Title: tRNA import protein tRIP (PF3D7_1442300) in Plasmodium falciparum

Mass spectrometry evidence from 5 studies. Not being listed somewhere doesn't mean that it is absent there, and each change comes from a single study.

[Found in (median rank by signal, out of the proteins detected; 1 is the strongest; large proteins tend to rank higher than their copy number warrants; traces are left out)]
stage V gametocytes | #260 of 2300 (1 study)
cultured cells | #350 of 2300 (2 studies, 290 to 410)
gametocytes | #860 of 4300 (1 study)
cultured cells (Plasmodium falciparum with Homo sapiens) | #830 of 2500 (1 study)

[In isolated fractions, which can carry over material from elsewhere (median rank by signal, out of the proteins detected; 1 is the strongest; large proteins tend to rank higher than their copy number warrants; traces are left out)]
gametocytes, 45-60% sucrose fraction | #420 of 1700 (1 study)
gametocytes, 25-35% sucrose fraction | #440 of 1600 (1 study)
gametocytes, 35-45% sucrose fraction | #450 of 1700 (1 study)